## Homo sapiens KHDC4, KH homology domain-containing protein 4 [Q7Z7F0]

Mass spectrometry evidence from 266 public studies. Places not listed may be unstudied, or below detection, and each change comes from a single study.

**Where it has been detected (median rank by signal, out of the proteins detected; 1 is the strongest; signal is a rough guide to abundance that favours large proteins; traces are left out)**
  2-cell embryo	rank 1700 of 6100 (1 study)
  germinal vesicle oocytes	rank 1700 of 6000 (1 study)
  LM2 cells	rank 2200 of 7400 (1 study)
  MD55A3 cells	rank 2400 of 7700 (1 study)
  fibroblasts (Homo sapiens with Human betaherpesvirus 5)	rank 2400 of 6900 (1 study)
  LPS141 cells	rank 2400 of 6600 (1 study)
  T-ALL cells	rank 2600 of 7500 (1 study)
  T-REx-293 cells	rank 2900 of 8900 (1 study)
  1321N1 cells	rank 3300 of 11000 (1 study)
  RC-K8 cells	rank 2900 of 7800 (1 study)
  OCI-Ly1 cells	rank 2900 of 7900 (1 study)
  NLF cells	rank 2000 of 3600 (1 study)
  Flp-In T-REx 293 cells	rank 3100 of 8300 (1 study)
  DAOY cells	rank 3100 of 7000 (1 study)
  JJN-3 cells	rank 3400 of 8400 (1 study)
  U1 cells (Homo sapiens with Human immunodeficiency virus 1)	rank 3000 of 6400 (1 study)
  SEM cells	rank 3500 of 8100 (1 study)
  cervical squamous cell carcinoma cells	rank 3100 of 6300 (1 study)
  BLM cells	rank 3400 of 7700 (1 study)
  PC-3 cells	rank 3400 of 7500 (4 studies, 1700 to 5200)
  SU.86.86 cells	rank 3500 of 7900 (1 study)
  MM.1S cells	rank 3300 of 6900 (4 studies, 2100 to 4600)
  mammary epithelial and breast cancer cell lines	rank 2600 of 4300 (1 study)
  NBL-S cells	rank 2500 of 3900 (1 study)
  SK-MEL-147 cells	rank 3600 of 8000 (1 study)
  Merkel cell carcinoma xenograft tumor (Homo sapiens with Mus musculus)	rank 4200 of 11000 (1 study)
  22Rv1 cells	rank 2900 of 5100 (3 studies, 2700 to 4000)
  cancer cell lines	rank 3400 of 6900 (2 studies, 2900 to 4000)
  lymphoma cell lines	rank 3900 of 9100 (1 study)
  Jurkat cells	rank 3600 of 7500 (8 studies, middle half 3400 to 3900)
  blastocyst	rank 3100 of 5800 (1 study)
  THP-1 cells	rank 3300 of 6100 (7 studies, 2200 to 3800)
  cultured breast cell line	rank 3500 of 6900 (1 study)
  SET-2 cells	rank 3300 of 5900 (1 study)
  SK-MEL-28 cells	rank 4400 of 11000 (1 study)
  MOLT-4 cells	rank 3200 of 5600 (2 studies, 2200 to 4100)
  UM-UC-3 cells	rank 3100 of 5200 (1 study)
  OCI-AML3 cells	rank 2900 of 4500 (2 studies, 2000 to 3800)
  A549 cells (Homo sapiens with Severe acute respiratory syndrome coronavirus 2)	rank 2900 of 4500 (1 study)
  embryoid bodies	rank 3700 of 7200 (1 study)
  SK-N-BE(2) cells	rank 3800 of 7600 (1 study)
  liver spheroids	rank 3400 of 5900 (1 study)
  MIA PaCa-2 cells	rank 3400 of 6100 (3 studies, 3400 to 4600)
  NALM-6 cells	rank 4000 of 8100 (1 study)
  OVCAR-8 cells	rank 3500 of 6300 (2 studies, 3200 to 3800)
  fibroblasts	rank 3600 of 6800 (1 study)
  HEL92.1.7 cells	rank 3400 of 5800 (1 study)
  neurons	rank 3400 of 5800 (1 study)
  U937 cells	rank 3300 of 5400 (6 studies, 2400 to 4300)
  Ramos cells	rank 3700 of 6700 (2 studies, 3200 to 4100)
  SK-MEL-2 cells	rank 4000 of 8000 (1 study)
  NCI-H929 cells	rank 4100 of 8500 (1 study)
  T2 cells	rank 3100 of 4700 (1 study)
  U2OS cells	rank 3900 of 7800 (6 studies, 2800 to 6700)
  KYSE-270 cells	rank 4100 of 8300 (1 study)
  stem cell-derived cerebral organoids	rank 3400 of 5600 (1 study)
  Ewing sarcoma cells	rank 3900 of 7300 (1 study)
  HEL cells	rank 3400 of 5500 (1 study)
  A375 cells	rank 3700 of 6500 (6 studies, 2900 to 4800)
  NCI-H1975 cells	rank 4100 of 7900 (1 study)
  HAP1 cells	rank 3900 of 7100 (5 studies, 2900 to 4300)
  LP-1 cells	rank 4100 of 8100 (1 study)
  SW620 cells	rank 3900 of 7300 (2 studies, 3800 to 4000)
  D283 Med cells	rank 4500 of 9600 (1 study)
  HFFF-TERT fibroblasts (Homo sapiens with human cytomegalovirus)	rank 3900 of 7300 (1 study)
  TIG-3 cells	rank 3800 of 6700 (1 study)
  HLE-B3 cells	rank 3200 of 4600 (1 study)
  PL-21 cells	rank 3500 of 5700 (1 study)
  HEK293T cells	rank 3900 of 7000 (15 studies, middle half 3200 to 4700)
  NT2-D1 cells	rank 3300 of 5000 (1 study)
  Hep3B2.1-7 cells	rank 3800 of 6600 (1 study)
  VCaP cells	rank 4000 of 7100 (1 study)
  MelJuSo cells	rank 3800 of 6700 (1 study)
  PLB-985 cells	rank 3600 of 5900 (1 study)
  UT-7 cells	rank 3600 of 5900 (1 study)
  MDA-MB-231 cells	rank 3800 of 6400 (9 studies, middle half 3300 to 4400)
  OV81.2 cells	rank 4000 of 7200 (1 study)
  trophectoderm-like cells	rank 4400 of 8600 (1 study)
  dermal microvascular endothelial cells	rank 3800 of 6500 (1 study)
  double-positive cells	rank 3600 of 5800 (1 study)
  embryonic stem cells	rank 4500 of 9000 (3 studies, 3100 to 5100)
  K562 cells	rank 4000 of 6900 (15 studies, middle half 3500 to 4700)
  kidney tubular epithelial cells	rank 4600 of 9200 (1 study)
  OPM-2 cells	rank 4400 of 8100 (1 study)
  Huh7 cells	rank 4500 of 8700 (4 studies, 4300 to 5200)
  MDA-MB-468 cells	rank 4600 of 8800 (2 studies, 4400 to 4800)
  Kasumi-1 cells	rank 3800 of 5900 (1 study)
  iPSC-derived cardiomyocytes	rank 4600 of 8600 (2 studies, 3300 to 5800)
  NCI-H2030 cells	rank 4400 of 7900 (1 study)
  COR-L24 cells	rank 4500 of 8500 (1 study)
  RS4;11 cells	rank 3800 of 5800 (1 study)
  medulloblastoma	rank 4500 of 8200 (1 study)
  ME-1 cells	rank 3700 of 5800 (1 study)
  OCI-AML5 cells	rank 3800 of 5900 (1 study)
  MM6 cells	rank 3800 of 5900 (1 study)
  naive T cells	rank 3600 of 5400 (1 study)
  MEL202 R625G-DEG cells	rank 4400 of 7900 (1 study)
  iPSC-derived neural cells	rank 4500 of 8300 (1 study)
  HEK293 cells	rank 4200 of 7200 (17 studies, middle half 3700 to 4800)
  HCT116 cells	rank 4100 of 6700 (14 studies, middle half 3500 to 4500)
  medulloblastoma tumor	rank 4500 of 8300 (1 study)
  GAMG cells	rank 4200 of 7400 (1 study)
  GSC456 glioblastoma stem cells	rank 4100 of 7000 (1 study)
  H460 cells	rank 4000 of 6500 (1 study)
  293T cells (Homo sapiens with Severe acute respiratory syndrome coronavirus 2)	rank 4300 of 7600 (1 study)
  293T cells	rank 4300 of 7600 (1 study)
  cerebral organoids	rank 3900 of 6100 (1 study)
  Mono-Mac-6 cells	rank 3900 of 6000 (1 study)
  KG-1a cells	rank 3900 of 6000 (1 study)
  SW480 cells	rank 4600 of 8200 (4 studies, 3900 to 5200)
  MCF-7 cells	rank 4600 of 8000 (6 studies, 3100 to 6000)
  A549 cells (Homo sapiens with Simian adenovirus Y25 with Severe acute respiratory syndrome coronavirus 2)	rank 4100 of 6400 (1 study)
  Hs 578T cells	rank 3800 of 5500 (1 study)
  induced pluripotent stem cells	rank 4500 of 7800 (8 studies, middle half 3900 to 4900)
  TEX cells	rank 4200 of 6800 (1 study)
  A549 cells	rank 4600 of 8000 (5 studies, 4000 to 6200)
  LS180 cells	rank 5300 of 11000 (1 study)
  glioblastoma cells	rank 4800 of 8700 (2 studies, 2600 to 7000)
  MCF10A cells	rank 4700 of 8300 (2 studies, 3900 to 5400)
  EOL-1 cells	rank 3900 of 5900 (1 study)
  KG-1 cells	rank 4000 of 6000 (1 study)
  OCI-AML2 cells	rank 4000 of 6100 (1 study)
  fibroblasts (Homo sapiens with human cytomegalovirus)	rank 4200 of 6600 (1 study)
  SH-SY5Y cells	rank 4800 of 8400 (6 studies, 3200 to 6400)
  MOLM-13 cells	rank 4200 of 6600 (2 studies, 2600 to 5800)
  SIG-M5 cells	rank 4000 of 5800 (1 study)
  1BR3-hTERT cells	rank 4500 of 7400 (1 study)
  urothelial cells	rank 4500 of 7500 (1 study)
  telencephalic organoids	rank 4000 of 5900 (1 study)
  testis	rank 4000 of 5700 (1 study)
  HepG2 cells	rank 4700 of 7800 (3 studies, 4100 to 5000)
  renal proximal tubular epithelial cells	rank 4600 of 7500 (1 study)
  renal proximal tubular epithelial cells (Homo sapiens with BK polyomavirus)	rank 4600 of 7500 (1 study)
  AML cells	rank 4100 of 6200 (2 studies, 3900 to 4300)
  Huh7 cells (Homo sapiens with Severe acute respiratory syndrome coronavirus 2)	rank 4600 of 7600 (1 study)
  RKO cells	rank 4400 of 7000 (3 studies, 3700 to 4500)
  PANC-1 cells	rank 4800 of 8200 (2 studies, 4700 to 4900)
  MV4-11 cells	rank 4900 of 8400 (2 studies, 3700 to 6000)
  SKM-1 cells	rank 4100 of 6000 (1 study)
  OECM-1 cells	rank 4400 of 6700 (1 study)
  K029A cells	rank 4400 of 6600 (1 study)
  NCI-H292 cells	rank 4100 of 6000 (1 study)
  KM12 cells	rank 4400 of 6700 (1 study)
  NB4 cells	rank 4200 of 6000 (1 study)
  KBM-7 cells	rank 4700 of 7500 (1 study)
  mesangial cells	rank 4500 of 6800 (1 study)
  A431 cells	rank 4800 of 8000 (2 studies, 4400 to 5200)
  MEG-01 cells	rank 4600 of 7300 (2 studies, 4200 to 5000)
  SNU-423 cells	rank 4400 of 6600 (1 study)
  Huh7 cells (Homo sapiens with SARS coronavirus)	rank 4400 of 6500 (1 study)
  peripheral blood mononuclear cells	rank 4500 of 6600 (1 study)
  CD34+ hematopoietic stem/progenitor cells	rank 4600 of 7000 (1 study)
  urothelial cells (Homo sapiens with BK polyomavirus)	rank 4800 of 7500 (1 study)
  HaCaT cells	rank 5100 of 8400 (1 study)
  NCI-H660 cells	rank 5400 of 9500 (1 study)
  MFM223 and MDA-MB-231 cells	rank 4600 of 6900 (1 study)
  HMy2.C1R cells	rank 4900 of 7700 (1 study)
  melanoma cells	rank 4800 of 7400 (1 study)
  HFFF2 cells (Homo sapiens with Human betaherpesvirus 5)	rank 4600 of 6800 (1 study)
  WM239A cells	rank 4700 of 7100 (1 study)
  KM12SM cells	rank 4600 of 6700 (1 study)
  ARPE-19 cells	rank 5100 of 8300 (1 study)
  leukemic stem/progenitor cells	rank 5000 of 7800 (1 study)
  neural progenitor cells	rank 4800 of 7300 (3 studies, 3500 to 5000)
  OVCAR-3 cells	rank 5300 of 8700 (2 studies, 4700 to 5800)
  Caco-2 cells	rank 4800 of 7100 (2 studies, 4600 to 5000)
  iPSC-derived neuronal cells	rank 5000 of 7600 (1 study)
  hESC-derived organoids	rank 4800 of 7200 (1 study)
  SUM159PT cells	rank 4900 of 7200 (1 study)
  HT-29 cells	rank 5100 of 8000 (2 studies, 4600 to 5700)
  TT cells	rank 5200 of 8100 (1 study)
  HT-1080 cells	rank 5300 of 8500 (2 studies, 5000 to 5700)
  BT-549 cells	rank 5100 of 7500 (1 study)
  mobilized peripheral blood CD34+ cells	rank 5300 of 8300 (1 study)
  Calu-3 cells (Homo sapiens with Severe acute respiratory syndrome coronavirus 2)	rank 5100 of 7400 (1 study)
  Caco-2 cells (Homo sapiens with Severe acute respiratory syndrome coronavirus 2)	rank 5100 of 7400 (1 study)
  A549 cells (Homo sapiens with Influenza A virus)	rank 5700 of 8800 (2 studies, 5100 to 6300)
  PSN1 cells	rank 5700 of 8900 (1 study)
  DLD-1 cells	rank 5900 of 9300 (2 studies, 5200 to 6600)
  lentoid bodies	rank 5700 of 8700 (1 study)
  prostate cancer cells	rank 6100 of 9600 (1 study)
  HEK293 Flp-In cells	rank 5700 of 8400 (1 study)
  SNU-C5 cells (Homo sapiens with Escherichia coli)	rank 6100 of 9100 (1 study)
  foreskin fibroblasts	rank 6100 of 9000 (1 study)
  LNCaP cells	rank 6200 of 8800 (1 study)

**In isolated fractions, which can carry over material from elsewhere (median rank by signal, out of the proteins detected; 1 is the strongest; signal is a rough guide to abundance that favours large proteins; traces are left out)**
  iPSC-derived cardiac fibroblast matrix, decellularized extracellular matrix	rank 1600 of 5700 (1 study)

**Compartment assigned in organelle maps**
  nucleus	NCI-H1568 cells, NCI-H1975 cells, NCI-H2009 cells, NCI-H727 cells, Flp-In 293 cells, HEK293 cells

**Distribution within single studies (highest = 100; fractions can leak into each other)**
  haematopoietic and lymphoid cancer cell lines 100, lung cancer cell lines 61, urinary tract cancer cells 61, stomach cancer cell lines 60, down to thyroid cancer cells 36
  SU.86.86 cells 100, KYSE-270 cells 72, COR-L24 cells 59, TT cells 40

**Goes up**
  HIV-1 and SARS-CoV-2 co-infection vs mock, in primary human brain astrocytes cultured from healthy cortical tissue: 1.4-fold (n=3)
  Torin plus CK2 inhibitor vs Torin alone, in cultured human cells (FamC set): 1.5-fold (n=4)
  polychromatophilic stage vs late basophilic stage, in FACS-sorted erythroid cells from in vitro differentiation of human CD34+ hematopoietic stem and progenitor cells: 1.9-fold (n=4)
  orthochromatic stage vs polychromatophilic stage, in FACS-sorted erythroid cells from in vitro differentiation of human CD34+ hematopoietic stem and progenitor cells: 1.8-fold (n=4)
  hypoxia (1% O2, 1 week) vs normoxia (21% O2), in human HEK293 wild-type cells: 1.9-fold (n=3)
  iPSC 201B7 vs parental dermal fibroblasts, in human induced pluripotent stem cells 201B7 vs human dermal fibroblasts HDF1388 in culture: 2.1-fold (n=3)
  5 uM brequinar (7 days) vs DMSO, in human PaTu-8902 pancreatic cancer cells: 1.7-fold (n=3)
  12 h after enzymatic dissociation vs undissociated monolayer, in human induced pluripotent stem cell-derived retinal pigment epithelium monolayers: 1.3-fold (n=3)

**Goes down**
  6 Gy irradiation (48 h) vs untreated, in PBRM1 knockout cells, in human 1BR3-hTERT immortalized fibroblasts: 1.4-fold (n=2)
  bleomycin (60 ug/mL, 72 h) vs DMSO control, in human A549 lung adenocarcinoma cells: 1.6-fold (n=5)
  osteogenic induction for 14 days vs growth medium (day 0), mock control cells, in human ASC/TERT1 adipose-derived mesenchymal stem cells carrying an empty vector: 1.9-fold (n=3)
  cortical organoids (IDMA medium) vs undifferentiated iPSCs, in 10-week cortical organoids differentiated from human induced pluripotent stem cells vs human induced pluripotent stem cells (UCLiOO017-A-1 line): 2.8-fold (n=3)
  YRDC knockdown vs control knockdown, both in high threonine medium, in human GSC456 glioblastoma stem cells: 1.3-fold (n=4)
  cysteine-free medium vs complete medium (24 h), in human HEK293T cells: 1.6-fold (n=4)
  cysteine-free vs cysteine-containing medium, non-targeting siRNA, in human HEK293T cells: 1.6-fold (n=3)
  cysteine-free vs cysteine-containing medium, LRRC58 siRNA, in human HEK293T cells: 1.7-fold (n=3)
  narciclasine (24 h) vs DMSO, in human HMC3 microglial cells: 1.8-fold (n=3)
  day 1 vs day 0 of neuronal differentiation, in H9 human embryonic stem cells differentiating into induced neurons by NGN2 induction: 1.5-fold (n=2)
  day 2 vs day 0 of neuronal differentiation, in H9 human embryonic stem cells differentiating into induced neurons by NGN2 induction: 1.4-fold (n=2)
  day 4 vs day 0 of neuronal differentiation, in H9 human embryonic stem cells differentiating into induced neurons by NGN2 induction: 1.6-fold (n=2)
  day 6 vs day 0 of neuronal differentiation, in H9 human embryonic stem cells differentiating into induced neurons by NGN2 induction: 1.8-fold (n=2); this study has 4 more such comparisons
  day 7 of neuronal induction vs undifferentiated iPSCs, in human iPSC-derived cells carrying doxycycline-inducible NGN2, cultured feeder-free: 2.2-fold (n=3)
  day 14 of neuronal induction vs undifferentiated iPSCs, in human iPSC-derived cells carrying doxycycline-inducible NGN2, cultured feeder-free: 3.3-fold (n=3)
  pro-fibrotic conditions (no bFGF, higher seeding density) vs control (bFGF), in decellularized extracellular matrix deposited by iPSC-derived cardiac fibroblasts: quantified only in Control (n=3)
  day 60 vs day 5 of maturation, wild type, in human iPSC-derived cardiomyocytes: 6.3-fold (n=3)
  day 60 vs day 5 of maturation, cTnC D65A mutant, in human iPSC-derived cardiomyocytes: 2.6-fold (n=3)
  day 5 vs day 0 of doxycycline-induced NGN3 differentiation, in human NGN3-inducible iPSC-derived neurons (NGN3m line) differentiated in culture: quantified only in Day 0 (n=3)
  day 5 vs day 3 of doxycycline-induced NGN3 differentiation, in human NGN3-inducible iPSC-derived neurons (NGN3m line) differentiated in culture: quantified only in Day 3 (n=3)
  day 11 of differentiation vs day 0 iPSCs, in human Ff-I01 iPSCs differentiated into hepatocyte-like cells in 2D culture: 1.4-fold (n=3)
  day 13 of differentiation vs day 0 iPSCs, in human Ff-I01 iPSCs differentiated into hepatocyte-like cells in 2D culture: 1.9-fold (n=3)
  day 17 of differentiation vs day 0 iPSCs, in human Ff-I01 iPSCs differentiated into hepatocyte-like cells in 2D culture: 3.9-fold (n=2)
  day 21 of differentiation vs day 0 iPSCs, in human Ff-I01 iPSCs differentiated into hepatocyte-like cells in 2D culture: 3.2-fold (n=3)
  LNCaP prostate cancer cells vs benign RWPE-1 cells, both in MEM, in human LNCaP prostate cancer cells vs human RWPE-1 benign prostate epithelial cells: 2.1-fold (n=3)
  compound T (48 h) vs DMSO, in human LNCaP cells: 1.7-fold (n=3)
  palbociclib (7 days) vs DMSO, in serum-containing medium, in human MDA-MB-231 breast cancer cells: 1.9-fold (n=2)
  palbociclib (7 days) vs DMSO, serum-free medium for the last 24 h, in human MDA-MB-231 breast cancer cells: 1.6-fold (n=3)
  day 18 vs day 0 of neuronal induction, 2D culture, in human ReNcell neural stem cells differentiated into neurons: 1.8-fold (n=2)
  day 18 vs day 0 of neuronal induction, 3D culture, in human ReNcell neural stem cells differentiated into neurons: 2.6-fold (n=2)
  palbociclib 6 days vs 2 days, in human RPE1 cells arrested in G1 with palbociclib: 1.6-fold (n=3)

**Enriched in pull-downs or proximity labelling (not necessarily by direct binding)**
  EYA4-APEX vs cytosolic APEX, in APEX proximity-labelling streptavidin pull-downs from human HEK293 cells expressing mu-opioid receptor: 27-fold (n=3)
  BioID-Myc-EYA4 pull-down vs BioID-Myc alone, in streptavidin pull-downs of biotinylated proteins from human HEK293T cells expressing BioID-Myc constructs: 22-fold (n=4)
  TRMT112-BirA* pull-down vs BirA* alone, in BioID streptavidin pull-downs from human HEK293T cells: 6.3-fold (n=5)
  C/EBPα p42-BirA vs BirA alone, in neutravidin pull-downs of biotinylated proteins from human NB4 cells expressing BirA ligase: 3.2-fold (n=8)
  myc-BirA*-TLE1 proximity labelling vs myc-BirA* alone, in streptavidin pull-downs from human U2OS cells expressing myc-BirA* constructs: quantified only in TLE1 bait (n=2)
  myc-BirA*-TLE3 proximity labelling vs myc-BirA* alone, in streptavidin pull-downs from human U2OS cells expressing myc-BirA* constructs: quantified only in TLE3 bait (n=2)

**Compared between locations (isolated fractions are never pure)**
  nucleus vs cytosol, resting cells, in Homo sapiens CD4+ T cells: 2.1-fold lower (n=3)
  membrane/organelle fraction vs cytosol, resting cells, in Homo sapiens CD4+ T cells: 1.4-fold lower (n=3)
  foreskin fibroblasts vs HS980 embryonic stem cells, in Homo sapiens: 1.3-fold lower (n=3)
  HT-29 cells vs iPSCs, in Homo sapiens: 1.7-fold lower (n=3)
  nucleus vs cytosol, in human neural stem cells: 1.7-fold higher (n=4)
  RKO cells vs iPSCs, in Homo sapiens: 1.5-fold lower (n=3)

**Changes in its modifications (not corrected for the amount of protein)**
  K73 acetylation (Q7Z7F0): KANSL2 knockout vs wild type, in human JJN3 multiple myeloma cells: 1.5-fold higher (n=4)
  K75 acetylation (Q7Z7F0): MS-275 (3 µM, 24 h) vs untreated, in human HAP1 cells: 1.3-fold lower (n=3)
  S571 phosphorylation (Q7Z7F0): cisplatin for 24 h vs untreated, V5-CT45 cells, in human OVCAR5 ovarian cancer cells: 3.8-fold higher (n=4)
  S571 and/or S572 phosphorylation (Q7Z7F0): CT45 siRNA vs control siRNA, carboplatin, in human 59M ovarian cancer cells: 1.7-fold lower (n=4)
  S572 phosphorylation (Q7Z7F0): hypoxia and glucose deprivation vs normoxia and glucose-replete, in human 5637 bladder cancer cells: 3-fold higher (n=3)
  S572 phosphorylation (Q7Z7F0): cisplatin for 24 h vs untreated, V5-CT45 cells, in human OVCAR5 ovarian cancer cells: 14-fold higher (n=4)